# Mus musculus Thbs4 (Thrombospondin-4)

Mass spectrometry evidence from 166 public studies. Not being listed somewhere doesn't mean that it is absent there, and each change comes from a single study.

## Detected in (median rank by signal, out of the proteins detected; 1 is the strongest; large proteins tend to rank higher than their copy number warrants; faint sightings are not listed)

- tendon	rank 63 of 2300 (3 studies, 16 to 70)
- cornea	rank 52 of 1000 (2 studies, 35 to 69)
- flexor digitorum brevis muscle	rank 73 of 1700 (1 study)
- cornea (Mus musculus with Homo sapiens)	rank 73 of 830 (1 study)
- synovial fluid	rank 200 of 2000 (1 study)
- periodontal ligament	rank 110 of 500 (1 study)
- diaphragm	rank 420 of 6100 (1 study)
- muscle-tendon junction	rank 350 of 3400 (1 study)
- ascites	rank 260 of 1500 (2 studies)
- soleus muscle	rank 430 of 3500 (8 studies, middle half 350 to 440)
- extensor digitorum longus muscle	rank 440 of 3400 (2 studies, 270 to 600)
- blood serum	rank 180 of 520 (5 studies, 140 to 230)
- quadriceps muscle	rank 470 of 3100 (3 studies, 410 to 910)
- amniotic fluid	rank 220 of 530 (1 study)
- bone marrow stromal cells	rank 280 of 800 (1 study)
- blood plasma	rank 220 of 490 (15 studies, middle half 210 to 280)
- cerebrospinal fluid	rank 450 of 1800 (5 studies, 410 to 700)
- skeletal muscle	rank 630 of 3200 (17 studies, middle half 460 to 940)
- forepaw	rank 740 of 3500 (1 study)
- blood plasma (Mus musculus with Candida albicans)	rank 280 of 450 (1 study)
- sciatic nerve	rank 1200 of 5500 (6 studies, 430 to 1700)
- thoracic aorta	rank 1400 of 7900 (1 study)
- urine	rank 600 of 1300 (2 studies, 47 to 1100)
- Hoxb8-FL cells	rank 850 of 2600 (1 study)
- paw skin	rank 1400 of 6900 (2 studies, 1200 to 1600)
- aortic root	rank 880 of 2400 (1 study)
- calvaria	rank 1200 of 4600 (1 study)
- distal colon	rank 1500 of 6000 (1 study)
- triceps brachii muscle	rank 900 of 2000 (1 study)
- NCU10K cells	rank 1200 of 3600 (1 study)
- rectus femoris muscle	rank 1100 of 2700 (1 study)
- tibialis anterior muscle	rank 930 of 2000 (3 studies, 840 to 1100)
- muscle	rank 1300 of 3500 (1 study)
- peripheral nerve	rank 1200 of 2900 (1 study)
- nucleus pulposus	rank 1500 of 4300 (1 study)
- Purkinje cells	rank 1200 of 2600 (1 study)
- subcutaneous white adipose tissue	rank 1900 of 6900 (2 studies, 850 to 3000)
- large intestine	rank 2100 of 7300 (1 study)
- colon	rank 2000 of 6800 (4 studies, 1300 to 6000)
- ovary	rank 2000 of 6900 (2 studies, 1100 to 3000)
- gastrocnemius muscle	rank 1500 of 3400 (5 studies, 630 to 2100)
- dentate gyrus	rank 1800 of 4700 (1 study)
- cortico-hippocampal neurons	rank 1700 of 3800 (1 study)
- skin	rank 1300 of 2300 (2 studies, 850 to 1800)
- colon (Mus musculus with Citrobacter rodentium)	rank 2000 of 4700 (1 study)
- bone marrow	rank 2300 of 6200 (3 studies, 1500 to 4300)
- colon epithelial cells	rank 2500 of 7300 (2 studies, 1900 to 3000)
- colon epithelium (Mus musculus with Citrobacter rodentium)	rank 2600 of 6300 (1 study)
- tenocytes	rank 2800 of 6200 (1 study)
- splenic red pulp macrophages	rank 2800 of 6400 (1 study)
- cultured microglia	rank 3100 of 7000 (1 study)
- hippocampal graft (Homo sapiens with Mus musculus)	rank 3400 of 7600 (1 study)
- liver	rank 3600 of 7900 (3 studies, 890 to 6200)
- primary myoblasts	rank 3100 of 6000 (1 study)
- corpus callosum	rank 2700 of 4500 (1 study)
- pelvis	rank 3300 of 6100 (1 study)
- forearm bone	rank 3500 of 6400 (1 study)
- preMegE bone marrow progenitors	rank 2900 of 4200 (1 study)
- cerebral cortex	rank 4000 of 7700 (2 studies, 2700 to 5200)
- hippocampus	rank 3600 of 6000 (6 studies, 2100 to 4900)
- podocytes	rank 4000 of 7400 (1 study)
- cardiac outflow tract	rank 3800 of 6200 (1 study)
- left ventricle	rank 3400 of 4900 (1 study)
- mammary xenograft tumor (Homo sapiens with Mus musculus)	rank 4400 of 8300 (1 study)
- lung	rank 4700 of 9100 (2 studies, 4500 to 4800)
- embryo head	rank 4200 of 7400 (1 study)
- heart	rank 3800 of 6000 (3 studies, 2000 to 4800)
- microglia	rank 4300 of 7400 (1 study)
- right atrium	rank 3700 of 5500 (1 study)
- femur	rank 4100 of 6200 (1 study)
- intestinal epithelial cells	rank 4500 of 7300 (1 study)
- dorsal root ganglion	rank 5100 of 8800 (2 studies, 4700 to 5600)
- fibroblasts	rank 4900 of 7900 (1 study)
- brain	rank 5000 of 7900 (2 studies, 3800 to 6300)
- intestine	rank 5200 of 8000 (1 study)
- anterior presomitic mesoderm	rank 5300 of 7800 (1 study)
- posterior presomitic mesoderm	rank 5300 of 7800 (1 study)
- subcutaneous adipose tissue	rank 5700 of 8700 (1 study)

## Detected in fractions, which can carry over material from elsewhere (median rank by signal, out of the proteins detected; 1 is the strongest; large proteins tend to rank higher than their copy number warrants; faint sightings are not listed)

- tail tendon, soluble fraction	rank 25 of 2600 (1 study)
- tail tendon, high salt/SDS extract	rank 26 of 1100 (1 study)
- cultured cancer cell lines, extracellular vesicles	rank 120 of 1400 (1 study)
- MIN6 cells, extracellular vesicles	rank 120 of 1100 (1 study)
- brain endothelial cells, extracellular vesicles	rank 370 of 4900 (1 study)
- gastrocnemius muscle, soluble fraction	rank 400 of 4300 (1 study)
- blood serum, VLDL	rank 230 of 960 (1 study)
- skeletal muscle, insoluble fraction	rank 420 of 1800 (1 study)
- skeletal muscle, soluble fraction	rank 560 of 3100 (1 study)
- bone marrow neutrophils, neutrophil extracellular traps (Mus musculus with SFTS virus)	rank 660 of 4200 (1 study)

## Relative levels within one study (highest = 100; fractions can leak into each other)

- tendon 100, muscle-tendon junction 18, skeletal muscle 9
- cultured microglia 100, BV-2 cells 12, microglia 4
- skeletal muscle 100, large intestine 78, bone marrow 58, brain 39
- paw skin 100, sciatic nerve 94, dorsal root ganglion 14

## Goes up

- MYCi361 vs untreated, both activated — primary B cells from mouse lymph nodes — 1.8-fold (n=3)
- anti-CD40 (40 h) vs naive — B cells purified from lymph nodes of adult C57BL/6 mice — 2.3-fold (n=3)
- Candida albicans infection vs naive, in wild-type mice — blood plasma of C57BL/6J wild-type mice — 2.4-fold (n=6)
- yeast infection (72 h) vs naive, in wild-type mice — blood plasma of 8-week-old C57BL/6J wild-type mice — 2.4-fold (n=6)
- 4 weeks vs 1 week of age — brain of C57BL/6J mice — quantified only in 4 weeks (n=9)
- lysolecithin lesion at 7 dpi vs no injection — corpus callosum of mice — 1.7-fold (n=4)
- Bud23 knockout (Mck-Cre) vs Cre-negative littermate control — hearts of 26-day-old Bud23 fl/fl mice — quantified only in Bud23 knockout (n=3)
- cardiac-specific Cox10 knockout vs wild type — heart of young mice — 1.8-fold (n=5)
- AAV wild-type Rbm20 vs PBS, in wild-type mice — hearts of mice — 3.8-fold (n=4)
- Rbm20-R636Q homozygous (DCM) vs wild type, both given PBS — hearts of mice — 2.6-fold (n=4)
- Rbm20 P635L knock-in vs wild type — NP-40 soluble fraction of left ventricles of 14-17 week old mice — 2-fold (n=6)
- Rbm20 R636Q knock-in vs wild type — NP-40 soluble fraction of left ventricles of 14-17 week old mice — 2-fold (n=6)
- pilocarpine (24 h) vs sham — hippocampus of adult male C57BL/6N mice — 1.5-fold (n=4)
- pilocarpine-induced status epilepticus vs mock treatment, both 24 h after, diazepam given to both — hippocampus of adult male C57BL/6N mice — 1.7-fold (n=4)
- ischemia-reperfusion injury vs sham, both on control diet — kidney of male mice — 1.9-fold (n=3)
- ischemia-reperfusion injury vs sham, both on methionine-deprived diet — kidney of male mice — 2.2-fold (n=3)
- fast food-mimicking diet vs low-fat diet, both at 22 °C for 24 weeks — liver of adult male mice — 2.6-fold (n=6)
- bleomycin-induced fibrosis at day 28 vs healthy day 0 — lung tissue of mice — 3.7-fold (n=4)
- bleomycin (21 days) vs PBS, in wild type — lung of adult C57BL/6J mice — 1.6-fold (n=3)
- cycloheximide vs control — mouse NIH/3T3 fibroblasts — quantified only in Cycloheximide (n=4)
- Mfn2 knockout vs control, at 8 weeks — YFP-high sorted Purkinje neurons of mice — 2-fold (n=3)
- C26 cancer cachexia vs saline-injected control — myofibrillar fraction of gastrocnemius muscle of male CD2F1 mice — 1.7-fold (n=6)
- homozygous R349P desmin knock-in vs wild type, type I fibers — laser-microdissected type I fibers of soleus and tibialis anterior muscle from mice — 3.9-fold (n=3)
- proximal tubule megalin deletion vs Cre-negative control, before cardiac arrest and CPR — 24 h urine collections from adult LRP2(fl/fl);apoE-Cre mice — 54-fold (n=2)

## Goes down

- day 17 vs day 15 — amniotic fluid of mouse fetuses — 2.4-fold (n=3)
- LPS and IL-4 (24 h) vs naive — CD19+ B cells sorted from lymph nodes of adult C57BL/6 mice — 2.5-fold (n=3)
- anti-CD40 + IL-4 (40 h) vs naive — B cells purified from lymph nodes of adult C57BL/6 mice — 4.7-fold (n=3)
- anti-IgM (40 h) vs naive — B cells purified from lymph nodes of adult C57BL/6 mice — 6.8-fold (n=3)
- anti-IgM + anti-CD40 (40 h) vs naive — B cells purified from lymph nodes of adult C57BL/6 mice — 7-fold (n=3)
- anti-IgM + anti-CD40 + IL-4 (40 h) vs naive — B cells purified from lymph nodes of adult C57BL/6 mice — 13-fold (n=3)
- anti-IgM + IL-4 (40 h) vs naive — B cells purified from lymph nodes of adult C57BL/6 mice — 19-fold (n=3)
- Stab2 knockout vs wild type — blood plasma of mice — 1.5-fold (n=5)
- 5 days after Trypanosoma brucei brucei infection vs before infection, in haptoglobin-knockout mice — blood plasma of haptoglobin-knockout mice — 2.5-fold (n=4)
- 12 days after Trypanosoma brucei brucei infection vs before infection, in control Black mice — blood plasma of C57BL/6 (Black) mice — 3.9-fold (n=3)
- 12 days after Trypanosoma brucei brucei infection vs before infection, in haptoglobin-knockout mice — blood plasma of haptoglobin-knockout mice — 4.3-fold (n=3)
- malaria-associated ARDS at 7 days post-infection vs uninfected control — serum of adult male DBA/2 mice — 2.3-fold (n=4)
- malaria-associated ARDS at 9 days post-infection vs uninfected control — serum of adult male DBA/2 mice — 3.7-fold (n=4)
- adenine-induced chronic kidney disease vs control diet, both vehicle-treated — blood serum of adult male C57BL/6JCrl mice — 1.5-fold (n=5)
- H. pylori gavage (4 weeks) vs water gavage — serum of mice — 3-fold (n=6)
- FOXK1 overexpression vs empty vector, both activated with CD3/CD28 for 24 h — primary CD4+ T cells from mice transduced with a Foxk1 vector vs primary CD4+ T cells from mice transduced with an empty vector — 1.5-fold (n=4)
- DSS colitis vs untreated — FFPE colon tissue of mice — 2.5-fold (n=3)
- DSS colitis day 10 vs healthy — decellularized extracellular matrix of colon from mice — 5-fold (n=5)
- DSS colitis day 38 vs healthy — decellularized extracellular matrix of colon from mice — 2.7-fold (n=5)
- DSS colitis day 80 vs healthy — decellularized extracellular matrix of colon from mice — 2.2-fold (n=5)
- CMTR1 conditional knockout (Emx1-Cre) vs wild type — hippocampus of 10-week-old male mice — 1.4-fold (n=4)
- wild-type Citrobacter rodentium infection vs uninfected — intestinal epithelial cells isolated from the colon of mice — 1.6-fold (n=2)
- methionine-deprived diet vs control diet, both after ischemia-reperfusion injury — kidney of male mice — 1.6-fold (n=3)
- Adh5 knockout vs wild type, both bleomycin-treated — lung of adult C57BL/6J mice — 1.4-fold (n=3)
- 450 mOsm/l medium vs 350 mOsm/l control, both at 37 °C — quiescent primary lung fibroblasts from mice, grown to confluence in culture — 2-fold (n=2)
- 32 °C vs 37 °C, both in 350 mOsm/l medium — quiescent primary lung fibroblasts from mice, grown to confluence in culture — 1.4-fold (n=2)
- BB94 vs DMSO — conditioned medium of cultured pancreatic cancer cells derived from KPCP mouse tumors — 2-fold (n=3)
- DMXAA (4 h) vs DMSO — serum-free conditioned medium of mouse RAW264.7 macrophage cells — 1.7-fold (n=3)
- imiquimod with vehicle gel vs vehicle gel only — back skin of adult mice — 1.8-fold (n=6)
- high-fat diet vs control diet — visceral white adipose tissue of adult male C57BL/6 mice — 7.2-fold (n=6)

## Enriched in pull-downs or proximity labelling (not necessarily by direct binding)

- R4 peptide pull-down vs N4 control peptide pull-down — pull-downs with biotinylated peptides from sciatic nerve axoplasm of mice — 9.7-fold (n=3)

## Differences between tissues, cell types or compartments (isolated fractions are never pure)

- distal vs proximal colon epithelium — Mus musculus — 6-fold higher (n=4)
- exosomes vs parental cell lysate — Mus musculus T-cell blasts — quantified only in CD4 exosomes (n=3)
- exosomes vs parental cell lysate — Mus musculus T-cell blasts — quantified only in CD8 exosomes (n=3)
- tendon vs central muscle — soleus muscle of mice, dissected into parts — 9.9-fold higher (n=4)
- tendon vs muscle-tendon junction — soleus muscle of mice, dissected into parts — 4.8-fold higher (n=4)